Title: LOC100499738 Proteasome subunit beta in Glycine max [C6SW24]

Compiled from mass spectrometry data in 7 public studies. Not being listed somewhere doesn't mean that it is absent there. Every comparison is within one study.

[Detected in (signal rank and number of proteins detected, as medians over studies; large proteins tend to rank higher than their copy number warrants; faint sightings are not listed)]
• root | #380 of 5500 (1 study)
• seed | #300 of 3500 (1 study)
• radicle | #300 of 3100 (1 study)
• alternative protein food | #460 of 4300 (1 study)
• leaf | #600 of 4000 (2 studies, 320 to 880)
• miso (microbial community with Glycine max) | #520 of 1200 (1 study)
• tofu | #580 of 1300 (1 study)